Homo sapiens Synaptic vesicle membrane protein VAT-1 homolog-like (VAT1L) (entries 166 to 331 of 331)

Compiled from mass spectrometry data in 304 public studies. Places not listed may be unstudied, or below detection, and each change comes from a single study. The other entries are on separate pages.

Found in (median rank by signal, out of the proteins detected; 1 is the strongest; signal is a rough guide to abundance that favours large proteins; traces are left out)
• MCF7 cells  no. 4200 of 8900 (1 study)
• left ventricle  no. 3500 of 6100 (2 studies, 3100 to 3900)
• HCT116 cells  no. 4100 of 7900 (2 studies, 3000 to 5100)
• kidney cortex  no. 3700 of 6200 (1 study)
• LPS141 cells  no. 3900 of 6600 (1 study)
• urothelial cells (Homo sapiens with BK polyomavirus)  no. 4100 of 7500 (1 study)
• AML cells  no. 3700 of 5700 (1 study)
• BLM cells  no. 4300 of 7700 (1 study)
• iPSC-derived endothelial cells  no. 4100 of 6700 (1 study)
• THP-1 macrophages  no. 3800 of 5500 (1 study)
• colorectal tumor  no. 5100 of 10000 (1 study)
• blastocyst  no. 4000 of 5800 (1 study)
• MOLM-13 cells  no. 4600 of 7600 (2 studies, 4000 to 5200)
• kidney tubulointerstitium  no. 4400 of 6800 (1 study)
• lentoid bodies  no. 5100 of 8700 (1 study)
• fibroblasts (Homo sapiens with Human betaherpesvirus 5)  no. 4600 of 6900 (1 study)
• pancreatic neuroendocrine neoplasm  no. 4600 of 7000 (1 study)
• iPSC-derived macrophages  no. 5300 of 9100 (1 study)
• HT-1080 cells  no. 4700 of 6900 (2 studies, 3300 to 6100)
• pancreatic tumor  no. 5300 of 8200 (2 studies, 4600 to 6000)
• Merkel cell carcinoma xenograft tumor (Homo sapiens with Mus musculus)  no. 6200 of 11000 (1 study)
• liver endothelial cells  no. 5700 of 8400 (1 study)
• lung  no. 5800 of 8800 (1 study)

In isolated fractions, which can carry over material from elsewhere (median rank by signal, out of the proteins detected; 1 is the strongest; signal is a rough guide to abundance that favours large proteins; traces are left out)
• retina, extracellular vesicles  no. 170 of 1300 (1 study)
• substantia nigra, neuromelanin granules  no. 220 of 1800 (1 study)
• amniotic epithelial cells, culture medium  no. 180 of 890 (1 study)
• iPSC-derived motor neurons, synaptosomes  no. 350 of 3300 (1 study)
• retinal pigment epithelium, mitochondria-enriched fraction  no. 390 of 4100 (1 study)
• retina, RIPA buffer extract  no. 440 of 4600 (1 study)
• spinal cord, synaptoneurosomes  no. 500 of 5500 (1 study)
• amniotic mesenchymal stem cells, culture medium  no. 230 of 970 (1 study)
• cerebral organoids, extracellular vesicles  no. 280 of 1300 (1 study)
• HPDE cells, culture medium  no. 360 of 2000 (1 study)
• angular gyrus, Sarkosyl-soluble fraction  no. 590 of 4000 (1 study)
• iPSC-derived cortical neurons, insoluble fraction  no. 550 of 3200 (1 study)
• substantia nigra pars compacta, neuromelanin granules  no. 340 of 1200 (1 study)
• trophectoderm stem cells, extracellular vesicles  no. 470 of 2300 (1 study)
• retina, lysis buffer extract  no. 690 of 4400 (1 study)
• angular gyrus, sarkosyl-insoluble fraction  no. 690 of 4000 (1 study)
• cerebral cortex, synaptoneurosomes  no. 860 of 5400 (1 study)
• neuroblastoma xenograft, plasma membrane  no. 740 of 3300 (1 study)
• hippocampus, RIPA buffer extract  no. 860 of 4200 (1 study)
• hippocampus, lysis buffer extract  no. 980 of 4300 (1 study)
• IMR-90 cells, soluble fraction  no. 1800 of 7100 (1 study)

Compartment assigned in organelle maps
• cytosol  U2OS cells, SGBS adipocytes, SGBS preadipocytes, iNeurons
• cytoplasm  MRC-5 cells, fibroblasts

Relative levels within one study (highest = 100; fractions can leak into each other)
• pleura cancer cell lines 100, autonomic ganglia cancer cell lines 74, thyroid cancer cells 46, central nervous system cancer cell lines 19, down to prostate cancer cell lines 6
• cortical neurons 100, neural progenitor cells 18, induced pluripotent stem cells 5
• embryoid bodies 100, induced pluripotent stem cells 33, foreskin fibroblasts 25
• induced pluripotent stem cells 100, HT-29 cells 11, RKO cells 10
• embryonic stem cells 100, embryoid bodies 95, foreskin fibroblasts 50
• embryonic stem cells 100, embryoid bodies 38, foreskin fibroblasts 37
• ML-2 cells 100, RS4;11 cells 98, OCI-AML2 cells 61, MOLM-13 cells 9, down to THP-1 cells 1
• NALM-16 cells 100, MHH-CALL-2 cells 90, KOPN-8 cells 76, SEM cells 74, down to SUP-B15 cells 6
• embryonic stem cells 100
• induced pluripotent stem cells 100, iPSC-derived endothelial cells 21, HUVEC 6
• U2OS cells 100, HEK293T cells 5, RPE1 cells 4, HCT116 cells 3
• SK-MEL-147 cells 100, LPS141 cells 44, BLM cells 44
• fractions of neural stem cells: cytosol 100, whole 88, nucleus 18

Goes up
• human 143B osteosarcoma cells; ZDHHC9 knockdown vs control shRNA: 2.9-fold (n=3)
• conditioned medium of human adipocytes differentiated in culture from adipose-derived stem cells; HSL siRNA knockdown vs control GFP siRNA: 1.7-fold (n=8)
• human acute myeloid leukaemia cells; TGS1 knockdown vs control shRNA: 1.8-fold (n=3)
• human cerebral organoids derived from stem cells; day 70 vs day 0 of differentiation: 1.4-fold (n=4)
• human cerebral organoids derived from stem cells; day 120 vs day 0 of differentiation: 1.5-fold (n=4)
• cortical neurons differentiated from human induced pluripotent stem cells vs neural progenitor cells differentiated from human induced pluripotent stem cells; neurons vs neural progenitor cells: 5.3-fold (n=6)
• 10-week cortical organoids differentiated from human induced pluripotent stem cells vs human induced pluripotent stem cells (UCLiOO017-A-1 line); cortical organoids (IDMA medium) vs undifferentiated iPSCs: 3.3-fold (n=3)
• 10-week cortical organoids differentiated from human induced pluripotent stem cells vs human induced pluripotent stem cells (UCLiOO017-A-1 line); cortical organoids (BrainPhys medium) vs undifferentiated iPSCs: 5.2-fold (n=3)
• human neocortex-derived neuroepithelial stem cell cultures; 30 days of differentiation vs undifferentiated stem cells: 12-fold (n=3)
• human neocortex-derived neuroepithelial stem cell cultures; 60 days of differentiation vs undifferentiated stem cells: 12-fold (n=3)
• human neocortex-derived neuroepithelial stem cell cultures; 90 days of differentiation vs undifferentiated stem cells: 31-fold (n=3)
• human neocortex-derived neuroepithelial stem cell cultures; 120 days of differentiation vs undifferentiated stem cells: 19-fold (n=2)
• embryoid bodies differentiated from human hi12 iPSCs vs human hi12 induced pluripotent stem cells; embryoid bodies vs iPSCs: 2.8-fold (n=3)
• patient-derived GNS166 glioma stem cells cultured as adherent neural stem cell cultures; 5 µM FRB44 vs untreated: 2.7-fold (n=4)
• patient-derived GNS166 glioma stem cells cultured as adherent neural stem cell cultures; 5 µM FRB56 vs untreated: 2.4-fold (n=4)
• human hiPSC-derived Ngn2-induced neurons vs human hiPSCs; Ngn2-induced neurons (18 days) vs hiPSCs: 4-fold (n=2)
• human iPSC-derived NGN2-induced glial-free excitatory neurons (igNeurons) differentiated from iPSCs; 9 days of differentiation vs undifferentiated iPSCs: 3.5-fold (n=3)
• human iPSC-derived NGN2-induced glial-free excitatory neurons (igNeurons) differentiated from iPSCs; day 40 neurons vs undifferentiated iPSCs: 9.1-fold (n=3)
• human iPSC-derived cells carrying doxycycline-inducible NGN2, cultured feeder-free; day 7 of neuronal induction vs undifferentiated iPSCs: 28-fold (n=3)
• human iPSC-derived cells carrying doxycycline-inducible NGN2, cultured feeder-free; day 14 of neuronal induction vs undifferentiated iPSCs: 73-fold (n=3)
• human induced pluripotent stem cells 201B7 vs human dermal fibroblasts HDF1388 in culture; iPSC 201B7 vs parental dermal fibroblasts: quantified only in iPSC (n=3)
• human KOLF2.1J iPSCs differentiated into neurons in culture; day 10 of neuronal differentiation vs undifferentiated iPSCs: 3.7-fold (n=5)
• human KOLF2.1J iPSCs differentiated into neurons in culture; day 14 of neuronal differentiation vs undifferentiated iPSCs: 6.7-fold (n=5)
• human KOLF2.1J iPSCs differentiated into neurons in culture; day 21 of neuronal differentiation vs undifferentiated iPSCs: 10-fold (n=5)
• human KOLF2.1J iPSCs differentiated into neurons in culture; day 28 of neuronal differentiation vs undifferentiated iPSCs: 13-fold (n=5)
• human NGN3-inducible iPSC-derived neurons (NGN3m line) differentiated in culture; day 5 vs day 3 of doxycycline-induced NGN3 differentiation: quantified only in Day 5 (n=3)
• kidney organoids differentiated from human induced pluripotent stem cells; day 34 vs day 22 of differentiation: 4.7-fold (n=3)
• left ventricular myocardial tissue of human adults; aortic valve stenosis vs mitral valve regurgitation: 1.9-fold (n=17)
• human LUHMES cells differentiated towards neurons in culture; day 15 of differentiation vs day 0, wild type: quantified only in WT day 15 (n=3)
• human MCF7 breast cancer cells; long-term estrogen-deprived (LTED) vs parental, both serum-starved and unstimulated: quantified only in LTED 0 min (n=3)
• human MCF7 breast cancer cells; tamoxifen-resistant (TAMR) vs parental, both serum-starved and unstimulated: quantified only in TAMR 0 min (n=3)
• human MCF7 breast cancer cells; long-term estrogen-deprived (LTED) cells in their own estrogen-free medium vs parental cells in normal medium: quantified only in LTED (n=3)
• human MCF7 breast cancer cells; tamoxifen-resistant (TAMR) cells with 4-hydroxytamoxifen vs parental cells in normal medium: quantified only in TAMR (n=3)
• human MCF7 breast cancer cells; long-term estrogen deprivation vs parental regular medium: 3.1-fold (n=3)
• extracellular vesicles secreted by human MOLM-14 acute myeloid leukemia cells; 100 nM crenolanib vs DMSO control: 1.9-fold (n=3)
• extracellular vesicles secreted by human MOLM-14 acute myeloid leukemia cells; 10 nM crenolanib plus 50 nM HPI-1 vs DMSO control: 1.9-fold (n=3)
• 3D neural stem cell spheroids derived from human SBAD2 iPSCs by neural induction vs human SBAD2 induced pluripotent stem cells; day 21 neural stem cells vs day 0 iPSCs: 1.9-fold (n=5)
• human OCI-Ly18 diffuse large B cell lymphoma cells; EZH2 inhibitor vs DMSO: 2-fold (n=4)
• human OCI-Ly18 diffuse large B cell lymphoma cells; DOT1L inhibitor plus EZH2 inhibitor vs DMSO: 2-fold (n=4)
• pancreatic cells differentiated in vitro from human embryonic stem cell line HUES8; day 59 duct-like organoids vs day 13 pancreatic progenitors: 2.7-fold (n=3)
• human SH-SY5Y neuroblastoma cells; differentiated vs undifferentiated, wild type: 2.8-fold (n=3)
• human SH-SY5Y neuroblastoma cells; FT671 vs DMSO, undifferentiated: 5.2-fold (n=3)
• human SH-SY5Y neuroblastoma cells; retinoic acid then retinoic acid plus TPA in 10% FBS for 6 days vs undifferentiated: 2.2-fold (n=3)
• human SH-SY5Y neuroblastoma cells; retinoic acid then retinoic acid plus TPA in 3% FBS for 6 days vs undifferentiated: 2.1-fold (n=3)
• human SUM159 breast cancer cells; MZ1-resistant vs parental: 4.3-fold (n=4)
• laser-microdissected grey matter of temporal cortex from human post-mortem brain; semantic dementia vs non-demented controls: 1.5-fold (n=22)
• post-mortem middle temporal lobe grey matter from human donors; early-onset Alzheimer's disease vs age-matched cognitively unimpaired younger controls: 2.1-fold (n=11)
• human THP-1 cells; Semliki Forest virus infection vs mock: quantified only in SFV infected (n=4)

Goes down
• human A375 melanoma cells; riboflavin-deficient vs 1 µM riboflavin medium, 144 h: 2.2-fold (n=5)
• human A375 melanoma cells; CR-1-31-B (10 nM, 36 h) vs DMSO: 2.4-fold (n=4)
• adrenal gland tissue from children; adrenocortical tumour vs normal adrenal tissue: 3.3-fold (n=32)
• human ASC/TERT1 adipose-derived mesenchymal stem cells carrying an empty vector; osteogenic induction for 14 days vs growth medium (day 0), mock control cells: 7.9-fold (n=3)
• human ASC/TERT1 adipose-derived mesenchymal stem cells carrying a control shRNA vector; osteogenic induction for 14 days vs growth medium (day 0), control shRNA cells: 4.4-fold (n=3)
• primary human brain microvascular endothelial cells expanded in culture; 100 µM paraquat (24 h) vs untreated: 4.4-fold (n=3)
• synaptosomes isolated from postmortem human brain (Brodmann area 10); Alzheimer's disease vs healthy control: 8.2-fold (n=5)
• cultured human cells (FamB set); Torin plus ATR inhibitor vs Torin alone: 1.3-fold (n=4)
• human neural stem cells differentiated in culture for 14 days vs human neural stem cells in culture; 14 days of differentiation (PBS) vs undifferentiated: 1.5-fold (n=3)
• embryoid bodies differentiated from human HS980 embryonic stem cells vs human HS980 embryonic stem cells; embryoid body differentiation vs undifferentiated stem cells: 2.7-fold (n=3)
• human HDMB03 Group 3 medulloblastoma cells; SMARCA4 knockdown vs control: 1.5-fold (n=4)
• human embryonic stem cell-derived skeletal muscle myotubes (GENEA016 line) differentiated in culture; follistatin vs untreated: 1.5-fold (n=3)
• human HFF-1 foreskin fibroblasts; HCMV infection (72 h) vs mock, in wild-type cells: 2.5-fold (n=4)
• proliferative early-passage human IMR90 lung fibroblasts; Inflachromene (5 days) vs untreated: 1.7-fold (n=3)
• H9 human embryonic stem cells differentiating into induced neurons by NGN2 induction; day 1 vs day 0 of neuronal differentiation: 2.2-fold (n=2)
• H9 human embryonic stem cells differentiating into induced neurons by NGN2 induction; day 2 vs day 0 of neuronal differentiation: 3.1-fold (n=2)
• H9 human embryonic stem cells differentiating into induced neurons by NGN2 induction; day 4 vs day 0 of neuronal differentiation: 6.2-fold (n=2)
• H9 human embryonic stem cells differentiating into induced neurons by NGN2 induction; day 6 vs day 0 of neuronal differentiation: 5.4-fold (n=2); this study has 3 more such comparisons
• human ChiPS4 induced pluripotent stem cells; ML792 (400 nM, 48 h) vs DMSO vehicle: 1.9-fold (n=4)
• infrarenal abdominal aorta tissue from human adults; aneurysm tissue without thrombus vs control aorta: 3.3-fold (n=5)
• human iPSC-derived endothelial cells vs human induced pluripotent stem cells; iPSC-derived endothelial cells (day 21) vs undifferentiated iPSCs: 4.3-fold (n=3)
• human induced pluripotent stem cells differentiated into keratinocytes in culture; day 17 of differentiation vs day 0: 4.6-fold (n=5)
• human KOLF2.1J iPSCs differentiated into neurons in culture; day 3 of neuronal differentiation vs undifferentiated iPSCs: 2.3-fold (n=5)
• human NGN3-inducible iPSC-derived neurons (NGN3m line) differentiated in culture; day 1 vs day 0 of doxycycline-induced NGN3 differentiation: 2.6-fold (n=3)
• human NGN3-inducible iPSC-derived neurons (NGN3m line) differentiated in culture; day 3 vs day 0 of doxycycline-induced NGN3 differentiation: quantified only in Day 0 (n=3)
• human NGN3-inducible iPSC-derived neurons (NGN3m line) differentiated in culture; day 5 vs day 0 of doxycycline-induced NGN3 differentiation: 6.1-fold (n=3)
• human Ff-I01 iPSCs differentiated into hepatocyte-like cells in 2D culture; day 4 of differentiation vs day 0 iPSCs: 4.3-fold (n=2)
• human Ff-I01 iPSCs differentiated into hepatocyte-like cells in 2D culture; day 7 of differentiation vs day 0 iPSCs: 19-fold (n=3)
• human Ff-I01 iPSCs differentiated into hepatocyte-like cells in 2D culture; day 9 of differentiation vs day 0 iPSCs: 25-fold (n=3)
• human Ff-I01 iPSCs differentiated into hepatocyte-like cells in 2D culture; day 11 of differentiation vs day 0 iPSCs: 19-fold (n=3); this study has 3 more such comparisons
• iPSC-derived kidney organoids at day 25 of differentiation; hypoxia (1% O2, 48 h) then 5-day normoxic recovery vs normoxia at day 25: 1.9-fold (n=4)
• hSYN1::dTomato-positive cells FACS-sorted from telencephalic organoids grown from human H9 dual reporter stem cells; day 120 vs day 40 in hSYN1::dTomato+ neurons: 4.1-fold (n=3)
• human induced pluripotent stem cell-derived retinal pigment epithelium monolayers; 48 h after enzymatic dissociation vs undissociated monolayer: 2.1-fold (n=3)
• human SEM B-cell acute lymphoblastic leukemia cells carrying an auxin-inducible degron on CTCF; CTCF degradation by IAA (48 h) vs untreated: 1.4-fold (n=3)
• human SK-N-BE2 neuroblastoma cells; VZV infection (22 h) vs uninfected: 1.8-fold (n=4)
• human SK-N-BE2 neuroblastoma cells; VZV infection (30 h) vs uninfected: 1.6-fold (n=4)
• intact dorsal forebrain-enriched telencephalic organoids grown from human H9 embryonic stem cells; day 60 vs day 40: 1.8-fold (n=3)

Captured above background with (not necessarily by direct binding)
• KMT2A-rearranged B-cell precursor acute lymphoblastic leukemia patient-derived xenograft cells isolated from spleens of NSG mice; surface biotinylation pull-down vs non-biotinylated control: 5.4-fold (n=11)

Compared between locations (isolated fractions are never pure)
• extracellular vesicles isolated by density gradient from postmortem brain tissue of individuals with Alzheimer's disease; density fraction 7 (mitochondria-enriched EVs) vs fraction 4 (endo-lysosomal-enriched EVs): 1.8-fold lower (n=8)
• extracellular vesicles isolated by density gradient from postmortem brain tissue of individuals with Alzheimer's disease; density fraction 8 vs fraction 1: 4.3-fold lower (n=5)
• cortical brain tissue of healthy adult humans; isolated cerebral vessels vs bulk cortical tissue: 5.1-fold lower (n=4)
• Homo sapiens; embryonic stem cells vs foreskin fibroblasts: quantified only in hESCs (n=3)
• Homo sapiens; fibroblasts vs iPSCs: 1.3-fold lower (n=3)
• Homo sapiens; foreskin fibroblasts vs H9 embryonic stem cells: 1.9-fold lower (n=3)
• Homo sapiens; foreskin fibroblasts vs HS980 embryonic stem cells: 2.7-fold lower (n=3)
• Homo sapiens; HT-29 cells vs iPSCs: 9.3-fold lower (n=3)
• Homo sapiens; HUVECs vs iPSCs: 17-fold lower (n=3)
• Homo sapiens iPSC-derived cortical neurons; neurites vs somata, wild-type ZNF804A: 1.7-fold higher (n=5)
• human neural stem cells; nucleus vs whole cell input: 4.4-fold lower (n=4)
• human neural stem cells; nucleus vs cytosol: 5.5-fold lower (n=4)
• Homo sapiens; hSYN1::dTomato+ neurons vs SOX2::EGFP+ progenitors at day 60: 1.6-fold lower (n=3)
• Homo sapiens; hSYN1::dTomato+ neurons vs SOX2::EGFP+ progenitors at day 90: 2-fold lower (n=3)
• Homo sapiens; hSYN1::dTomato+ neurons vs SOX2::EGFP+ progenitors at day 120: 2.1-fold lower (n=3)
• Homo sapiens; islets vs exocrine tissue, non-pregnant: 9.4-fold higher (n=6)
• Homo sapiens; RKO cells vs iPSCs: 9.5-fold lower (n=3)
• formalin-fixed paraffin-embedded mid-gestation human fetal brain tissue (14-16 gestational weeks); spinal cord vs cerebral cortex: quantified only in spinal cord (n=6)
• Homo sapiens trophectoderm stem cells; extruded nanovesicles vs whole cell lysate: 14-fold lower (n=5)
• Homo sapiens trophectoderm stem cells; extracellular vesicles vs whole cell lysate: 1.7-fold higher (n=6)
• laser-microdissected formalin-fixed post-mortem human brain tissue; white matter vs cortex in control brain: 6-fold lower (n=3)